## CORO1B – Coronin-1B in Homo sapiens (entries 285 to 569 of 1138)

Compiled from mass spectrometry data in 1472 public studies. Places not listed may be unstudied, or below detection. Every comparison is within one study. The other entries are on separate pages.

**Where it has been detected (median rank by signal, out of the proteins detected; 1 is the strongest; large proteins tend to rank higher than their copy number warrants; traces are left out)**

* intestine — no. 580 of 2400 (2 studies, 220 to 930)
* fibroblasts (Homo sapiens with human cytomegalovirus) — no. 960 of 6600 (1 study)
* ovarian clear cell carcinoma cells — no. 930 of 6100 (1 study)
* skull — no. 770 of 4200 (2 studies, 740 to 800)
* PSN1 cells — no. 1100 of 8900 (1 study)
* enteroids — no. 940 of 6300 (1 study)
* hepatic stellate cells — no. 950 of 6400 (1 study)
* HUVEC-CS cells — no. 920 of 5900 (1 study)
* triple-negative breast cancer cells — no. 570 of 2300 (1 study)
* mesenchymal stem cells — no. 830 of 4800 (4 studies, 770 to 1100)
* HPAC cells — no. 590 of 2400 (3 studies, 370 to 1000)
* NCI-H1568 cells — no. 1000 of 7200 (1 study)
* dermis — no. 600 of 2500 (2 studies, 520 to 690)
* bone marrow mesenchymal progenitor cells — no. 710 of 3500 (1 study)
* prostate cancer cells — no. 1000 of 7100 (3 studies, 820 to 1500)
* NT2-D1 cells — no. 850 of 4800 (1 study)
* placental villi — no. 690 of 3200 (1 study)
* keratinocytes — no. 780 of 4100 (6 studies, 370 to 900)
* RKO cells — no. 890 of 5200 (9 studies, middle half 770 to 1100)
* iPSC-derived retinal pigment epithelium — no. 1100 of 7600 (1 study)
* RPTEC/TERT1 cells — no. 710 of 3300 (2 studies, 630 to 790)
* CA1 region of hippocampus — no. 900 of 5300 (1 study)
* placental villi (Homo sapiens with Zika virus) — no. 700 of 3200 (1 study)
* liver metastasis — no. 1000 of 7000 (1 study)
* bone marrow mesenchymal stem cells — no. 780 of 4000 (3 studies, 70 to 930)
* bone marrow mesenchymal stromal cells — no. 860 of 4800 (2 studies, 600 to 1100)
* ileum — no. 740 of 3500 (1 study)
* K562 cells — no. 960 of 5900 (23 studies, middle half 690 to 1300)
* SUIT-2 cells — no. 600 of 2300 (2 studies, 550 to 640)
* NCI-H292 cells — no. 560 of 2000 (1 study)
* SW480 cells — no. 1000 of 6500 (9 studies, middle half 950 to 1300)
* endometrial organoids — no. 410 of 1100 (1 study)
* HCA2 fibroblasts — no. 550 of 2000 (1 study)
* HMC3 cells — no. 1100 of 8100 (2 studies)
* pancreatic islets — no. 860 of 4700 (3 studies, 640 to 1200)
* HFFF-TERT fibroblasts (Homo sapiens with Vaccinia virus) — no. 1000 of 6900 (2 studies, 820 to 1300)
* exocrine pancreas parenchyma — no. 620 of 2500 (1 study)
* epidermal keratinocytes — no. 680 of 2900 (3 studies, 580 to 800)
* A431 cells — no. 990 of 6200 (4 studies, 900 to 1200)
* SK-N-SH cells (Homo sapiens with Severe acute respiratory syndrome coronavirus 2) — no. 860 of 4600 (1 study)
* thrombus — no. 530 of 1800 (2 studies, 360 to 700)
* BxPC-3 cells — no. 740 of 3300 (3 studies, 510 to 740)
* Huh7 cells (Homo sapiens with Dengue virus) — no. 540 of 1800 (1 study)
* LX-2 cells — no. 1100 of 7300 (2 studies, 870 to 1300)
* cardiac fibroblasts — no. 720 of 3200 (2 studies, 710 to 730)
* RERF-LC-KJ cells — no. 730 of 3300 (1 study)
* EBC-1 cells — no. 900 of 5000 (2 studies, 440 to 1400)
* head and neck squamous cell carcinoma tumor — no. 1200 of 9200 (1 study)
* colon organoids — no. 740 of 3300 (3 studies, 740 to 890)
* HPNE cells — no. 900 of 4900 (1 study)
* A549 cells — no. 1000 of 6300 (27 studies, middle half 900 to 1400)
* Mast97 cells — no. 1200 of 8700 (1 study)
* NB4 cells — no. 800 of 3800 (1 study)
* HMEC-1 cells — no. 750 of 3300 (1 study)
* A673 cells — no. 990 of 5900 (2 studies, 870 to 1100)
* A1847 cells — no. 860 of 4400 (1 study)
* epidermis of skin equivalent — no. 780 of 3700 (1 study)
* myoblasts — no. 670 of 2700 (2 studies, 580 to 770)
* SH-SY5Y cells — no. 1100 of 7300 (14 studies, middle half 840 to 1300)
* telencephalic organoids — no. 1000 of 5900 (1 study)
* SW48 cells — no. 760 of 3400 (1 study)
* HCCLM3 cells — no. 1000 of 5800 (1 study)
* LS174T cells — no. 900 of 4700 (2 studies, 580 to 1200)
* primary hepatocytes — no. 920 of 4900 (3 studies, 760 to 1200)
* NUGC cells — no. 620 of 2200 (1 study)
* UPMM3 cells — no. 740 of 3200 (1 study)
* sonicate fluid — no. 680 of 2700 (1 study)
* pleura — no. 980 of 5500 (1 study)
* K029A cells — no. 1100 of 6600 (1 study)
* epidermis — no. 620 of 2300 (3 studies, 510 to 680)
* SGBS preadipocytes — no. 670 of 2600 (1 study)
* testicular peritubular cells — no. 670 of 2600 (2 studies, 610 to 720)
* HBEC3-KT cells — no. 900 of 4600 (1 study)
* liver spheroids — no. 1000 of 5900 (1 study)
* SK-OV-3 cells — no. 870 of 4400 (4 studies, 720 to 1400)
* iPSC-derived cardiomyocyte differentiation culture — no. 870 of 4400 (1 study)
* HK-2 cells — no. 900 of 4600 (2 studies, 300 to 1500)
* BEAS-2B cells — no. 950 of 5100 (2 studies, 900 to 1000)
* SU-DIPGXIII cells — no. 680 of 2600 (1 study)
* SK-MEL-2 cells — no. 1100 of 6600 (1 study)
* DU145 cells — no. 1000 of 6200 (2 studies, 880 to 1200)
* bone marrow stromal cells — no. 700 of 2800 (2 studies, 540 to 870)
* SK-N-SH cells (Homo sapiens with West Nile virus) — no. 750 of 3200 (1 study)
* IGROV1 cells — no. 960 of 5200 (1 study)
* SK-N-SH cells (Homo sapiens with Japanese encephalitis virus) — no. 750 of 3200 (1 study)
* thyroid gland — no. 840 of 4000 (3 studies, 560 to 1200)
* trophoblast stem cells — no. 970 of 5200 (2 studies, 800 to 1100)
* hESC-derived organoids — no. 1100 of 7200 (1 study)
* temporal cortex — no. 930 of 4800 (2 studies, 640 to 1200)
* SK-MEL-28 cells — no. 1100 of 7000 (2 studies, 640 to 1600)
* SK-N-SH cells — no. 780 of 3300 (1 study)
* ileal surface epithelium — no. 440 of 1100 (1 study)
* breast — no. 640 of 2300 (6 studies, 290 to 930)
* olfactory bulb — no. 740 of 3000 (2 studies, 620 to 860)
* MO3.13 cells — no. 580 of 1800 (4 studies, 430 to 640)
* urinary bladder — no. 750 of 3100 (2 studies, 680 to 820)
* monocytes — no. 730 of 2900 (4 studies, 540 to 1200)
* lung alveoli — no. 560 of 1700 (1 study)
* monocytes (Homo sapiens with Zika virus) — no. 730 of 2800 (1 study)
* trophectoderm stem cells — no. 750 of 3000 (1 study)
* A375 cells — no. 1000 of 5600 (16 studies, middle half 840 to 1200)
* liver — no. 940 of 4700 (19 studies, middle half 830 to 1100)
* T24 cells — no. 910 of 4400 (4 studies, 440 to 1100)
* A549-hACE2 cells — no. 1100 of 6700 (1 study)
* OECM-1 cells — no. 1100 of 6700 (1 study)
* RCC4 cells — no. 1100 of 6300 (1 study)
* peripheral blood leukemia cells — no. 1000 of 5600 (3 studies, 960 to 1200)
* CFPAC-1 cells — no. 650 of 2200 (2 studies, 600 to 690)
* colorectal cancer organoids — no. 1100 of 6200 (3 studies, 920 to 1900)
* HFFF-TERT fibroblasts (Homo sapiens with Human betaherpesvirus 5) — no. 1200 of 7000 (2 studies, 860 to 1500)
* sperm — no. 800 of 3300 (8 studies, middle half 540 to 880)
* semen — no. 490 of 1300 (2 studies, 280 to 700)
* MRC-5 cells — no. 960 of 4700 (2 studies, 400 to 1500)
* OCI-AML3 cells — no. 920 of 4300 (3 studies, 900 to 1400)
* HK-2 cells (Homo sapiens with Severe acute respiratory syndrome coronavirus 2) — no. 920 of 4300 (1 study)
* glioblastoma cells — no. 840 of 3600 (7 studies, 620 to 2000)
* UM-UC-3 cells — no. 900 of 4100 (2 studies, 730 to 1100)
* differentiated neural progenitor cells — no. 1100 of 5900 (1 study)
* pancreatic stroma — no. 630 of 2000 (1 study)
* umbilical vein endothelial cells — no. 900 of 4100 (6 studies, 520 to 1200)
* kidney — no. 780 of 3100 (8 studies, middle half 720 to 1200)
* Burkitt lymphoma tumor — no. 980 of 4900 (1 study)
* MAST109 cells — no. 1300 of 8700 (1 study)
* ML-2 cells — no. 1100 of 5800 (1 study)
* CD34+ hematopoietic stem/progenitor cells — no. 1200 of 7000 (1 study)
* OVCAR-8 cells — no. 1100 of 6000 (3 studies, 600 to 1300)
* VL-17A cells — no. 1100 of 6100 (1 study)
* intrahepatic cholangiocarcinoma cell lines — no. 730 of 2700 (1 study)
* iPSC-derived midbrain dopaminergic neurons — no. 1200 of 6800 (2 studies, 980 to 1300)
* foreskin fibroblasts — no. 780 of 3000 (3 studies, 670 to 920)
* Huh1 cells — no. 1100 of 5900 (2 studies, 820 to 1400)
* air-liquid interface bronchial epithelial cultures (Homo sapiens with Rhinovirus C) — no. 620 of 1900 (1 study)
* skin — no. 840 of 3400 (10 studies, middle half 770 to 1200)
* neural progenitor cells — no. 1100 of 5700 (5 studies, 910 to 1400)
* glioblastoma tumor — no. 800 of 3100 (1 study)
* substantia nigra — no. 1000 of 5000 (2 studies, 790 to 1200)
* colon submucosa/wall — no. 780 of 3000 (1 study)
* tear fluid and conjunctival cells — no. 470 of 1100 (1 study)
* terminal ileum — no. 560 of 1500 (1 study)
* trigeminal ganglion — no. 690 of 2300 (1 study)
* HAP1 cells — no. 1200 of 7000 (12 studies, middle half 1100 to 1500)
* HFFF2 cells (Homo sapiens with Human betaherpesvirus 5) — no. 1200 of 6800 (1 study)
* BT40 cells — no. 980 of 4600 (1 study)
* pancreas — no. 860 of 3600 (6 studies, 230 to 950)
* induced neurons — no. 1100 of 5900 (5 studies, 460 to 1500)
* BT-549 cells — no. 1100 of 5900 (4 studies, 830 to 1300)
* upper respiratory tract swabs (Homo sapiens with Severe acute respiratory syndrome coronavirus 2) — no. 510 of 1200 (1 study)
* TIG-3 cells — no. 1200 of 6700 (1 study)
* aortic smooth muscle cells — no. 1100 of 5300 (1 study)
* distal colon — no. 580 of 1600 (1 study)
* ACHN cells — no. 860 of 3400 (1 study)
* A549 cells (Homo sapiens with Influenza B virus) — no. 1100 of 5300 (1 study)
* HCT116 cells — no. 1100 of 5300 (33 studies, middle half 890 to 1400)
* brainstem — no. 930 of 4000 (1 study)
* mitral valve — no. 640 of 1900 (2 studies, 530 to 750)
* brown adipocytes — no. 820 of 3100 (1 study)
* Patu-T cells — no. 780 of 2800 (1 study)
* meninges — no. 780 of 2800 (2 studies, 720 to 850)
* A375R cells — no. 1100 of 5600 (1 study)
* synovial fibroblasts — no. 950 of 4100 (2 studies, 840 to 1100)
* high-grade glioma — no. 880 of 3500 (2 studies, 840 to 910)
* anterior lens capsule — no. 1100 of 5500 (1 study)
* bile — no. 670 of 2000 (2 studies, 600 to 750)
* induced pluripotent stem cells — no. 1200 of 7000 (20 studies, middle half 940 to 1700)
* peripheral blood leukocytes — no. 960 of 4100 (1 study)
* OMM2.3 cells — no. 860 of 3300 (1 study)
* LN-18 cells — no. 710 of 2300 (1 study)
* 293T cells (Homo sapiens with Severe acute respiratory syndrome coronavirus 2) — no. 1300 of 7600 (1 study)
* KM12L4a cells — no. 1100 of 5600 (1 study)
* tumor-associated macrophages — no. 1000 of 4700 (2 studies, 180 to 1900)
* ascending colon — no. 720 of 2300 (1 study)
* ReN-derived astrocytes — no. 730 of 2300 (1 study)
* BT-20 cells — no. 1200 of 6000 (2 studies, 790 to 1600)
* hTERT RPE-1 cells — no. 1300 of 7100 (3 studies, 770 to 1800)
* midbrain organoids — no. 1000 of 4400 (2 studies, 760 to 1200)
* MCF7-TR cells — no. 850 of 3100 (1 study)
* KYSE-270 cells — no. 1400 of 8300 (1 study)
* bile duct — no. 800 of 2800 (2 studies, 590 to 1000)
* HGEK-16 gingival keratinocytes (Homo sapiens with Aggregatibacter actinomycetemcomitans) — no. 870 of 3300 (1 study)
* A549-hACE2 cells (Homo sapiens with Severe acute respiratory syndrome coronavirus 2) — no. 1200 of 6700 (1 study)
* proximal colon — no. 600 of 1600 (1 study)
* cervical squamous cell carcinoma cells — no. 1200 of 6300 (1 study)
* brainstem organoids — no. 830 of 3000 (1 study)
* NCI-H660 cells — no. 1500 of 9500 (1 study)
* HFF-1 cells (Homo sapiens with Human betaherpesvirus 5) — no. 1100 of 5100 (1 study)
* iris — no. 800 of 2800 (1 study)
* DKFZ-BT66 cells — no. 1200 of 5700 (1 study)
* olfactory neuroepithelial cells — no. 830 of 2900 (1 study)
* jejunal mucosa — no. 1200 of 6400 (1 study)
* kidney cortex — no. 860 of 3100 (3 studies, 510 to 1000)
* mature scar — no. 580 of 1400 (1 study)
* pancreatic tumor epithelium — no. 870 of 3200 (1 study)
* alveolar type 2 epithelial cells — no. 790 of 2600 (1 study)
* ES-2 cells — no. 1100 of 4800 (1 study)
* umbilical artery — no. 350 of 500 (1 study)
* Caki-2 cells — no. 890 of 3300 (1 study)
* subcutaneous adipose tissue — no. 860 of 3100 (4 studies, 450 to 1000)
* esophageal epithelium — no. 780 of 2500 (1 study)
* PL45 cells — no. 780 of 2500 (1 study)
* osteosarcoma cells — no. 1300 of 7100 (1 study)
* SUIT-2.028 cells — no. 650 of 1700 (1 study)
* ECRF24 cells — no. 900 of 3300 (1 study)
* HEL cells — no. 1200 of 5500 (1 study)
* pluripotent stem cells — no. 1200 of 5600 (1 study)
* menstrual blood-derived mesenchymal stem cells — no. 560 of 1300 (1 study)
* QBI-293 cells — no. 1300 of 7000 (1 study)
* LN-229 cells — no. 840 of 2900 (1 study)
* HGEK-16 gingival keratinocytes (Homo sapiens with Aggregatibacter aphrophilus with Aggregatibacter actinomycetemcomitans) — no. 910 of 3300 (1 study)
* PNT1A cells — no. 1200 of 5300 (1 study)
* MelJuSo cells — no. 1100 of 5000 (2 studies, 1100 to 1200)
* ARPE-19 cells — no. 1300 of 6600 (2 studies, 830 to 1700)
* HFFF-TERT fibroblasts (Homo sapiens with human cytomegalovirus) — no. 1200 of 5800 (1 study)
* A549 cells (Homo sapiens with Influenza A virus) — no. 1300 of 7100 (4 studies, 850 to 2300)
* iPSC-derived neurons — no. 1300 of 6800 (6 studies, 620 to 3000)
* adrenal medulla — no. 790 of 2400 (1 study)
* HepG2 cells — no. 1200 of 5800 (21 studies, middle half 1000 to 1800)
* SNU-C5 cells (Homo sapiens with Escherichia coli) — no. 1500 of 9100 (1 study)
* brain — no. 1100 of 4500 (4 studies, 900 to 2200)
* gastric tumor tissue immune cells — no. 650 of 1600 (1 study)
* SNU-C5 cells — no. 1400 of 8000 (1 study)
* LM3 cells — no. 1200 of 5300 (1 study)
* MCF7 and T47D cells — no. 1400 of 7400 (1 study)
* OKF6/TERT1 cells — no. 1000 of 4100 (1 study)
* HGEK-16 gingival keratinocytes — no. 900 of 3100 (1 study)
* KBM-7 cells — no. 1400 of 7500 (1 study)
* QH cells — no. 970 of 3500 (1 study)
* SW480 and SW620 cells — no. 990 of 3700 (1 study)
* iPSC-derived neuronal cells — no. 1400 of 7600 (1 study)
* astrocytes (Homo sapiens with Severe acute respiratory syndrome coronavirus 2) — no. 1200 of 5600 (1 study)
* iPS cells — no. 1000 of 3800 (4 studies, 720 to 1300)
* jejunal enterocytes — no. 1300 of 6200 (1 study)
* H1688 cells — no. 760 of 2200 (1 study)
* tubulointerstitium — no. 590 of 1300 (1 study)
* bone marrow leukemic blasts — no. 770 of 2200 (1 study)
* HepAD38 cells — no. 1100 of 4400 (1 study)
* MCF10A cells — no. 1100 of 4500 (10 studies, middle half 880 to 1400)
* meibomian gland carcinoma cells — no. 1000 of 3800 (1 study)
* seminal plasma — no. 460 of 780 (1 study)
* fibroblastic foci — no. 740 of 2000 (2 studies, 600 to 880)
* frontal cortex — no. 1000 of 3900 (4 studies, 750 to 1900)
* iPSC-derived podocytes — no. 960 of 3400 (1 study)
* RD cells (Homo sapiens with Enterovirus A71) — no. 840 of 2600 (1 study)
* SKOV3-IP1 cells — no. 1300 of 6300 (1 study)
* colon cancer cells — no. 1300 of 6100 (1 study)
* granulosa cells — no. 1000 of 4000 (4 studies, 760 to 1200)
* bone marrow — no. 1000 of 3800 (2 studies, 880 to 1200)
* endometrial stromal cells — no. 590 of 1300 (1 study)
* U2OS cells — no. 1200 of 4800 (20 studies, middle half 930 to 1400)
* PC-3 and PC-3M cells — no. 860 of 2600 (1 study)
* peripheral blood AML blasts — no. 1200 of 5500 (1 study)
* brain organoids (Homo sapiens with Oropouche virus) — no. 1200 of 5200 (1 study)
* induced hepatocytes — no. 1300 of 5900 (1 study)
* RPE1 cells — no. 930 of 3000 (5 studies, 510 to 1500)
* embryo — no. 580 of 1200 (1 study)
* HPDE cells — no. 850 of 2500 (1 study)
* middle temporal gyrus — no. 960 of 3200 (1 study)
* paraganglioma — no. 990 of 3500 (1 study)
* embryonic stem cells — no. 1400 of 7100 (6 studies, 910 to 1800)
* iPSC-derived dopaminergic neurons — no. 1600 of 8800 (1 study)
* AC16 cells (Homo sapiens with Severe acute respiratory syndrome coronavirus 2) — no. 1100 of 4400 (1 study)
* Kasumi-1 cells — no. 1100 of 4500 (3 studies, 1000 to 3000)
* Panc 10.05 cells — no. 1300 of 5500 (1 study)
* iPSC-derived neural cells — no. 1500 of 8300 (1 study)
* OCI-Ly1 cells — no. 1500 of 7900 (1 study)
* kidney organoids — no. 1100 of 3800 (2 studies, 930 to 1200)
* A549 cells (Homo sapiens with Severe acute respiratory syndrome coronavirus 2) — no. 1100 of 4100 (4 studies, 720 to 1400)
* DKFZ-BT40 cells — no. 1300 of 5600 (1 study)
* sensorimotor cortex — no. 970 of 3200 (1 study)
* adrenal gland — no. 1400 of 6300 (3 studies, 940 to 1800)
* KGN cells — no. 1100 of 4100 (3 studies, 730 to 1400)
* cartilage chondrocytes — no. 950 of 3100 (1 study)
* IMR-32 cells — no. 970 of 3200 (1 study)
* HEL92.1.7 cells — no. 1300 of 5800 (1 study)
* A-498 cells — no. 1300 of 5300 (2 studies, 960 to 1600)
* seminal vesicle — no. 740 of 1800 (1 study)
* MEG-01 cells — no. 1500 of 7300 (2 studies, 1000 to 2000)
* neuroepithelial stem cells — no. 990 of 3200 (1 study)
* skeletal muscle myotubes — no. 1000 of 3400 (2 studies, 990 to 1000)
* hippocampus — no. 1100 of 4200 (3 studies, 790 to 1200)
* pheochromocytoma cells — no. 1100 of 3600 (1 study)
* PEO1 cells — no. 1400 of 6300 (1 study)
* astrocytes (Homo sapiens with Human immunodeficiency virus 1 with Severe acute respiratory syndrome coronavirus 2) — no. 1300 of 5600 (1 study)
* EA.hy926 cells — no. 1600 of 7900 (2 studies, 1200 to 2000)
* Mono-Mac-6 cells — no. 1400 of 6000 (1 study)
* uterine fluid — no. 870 of 2400 (1 study)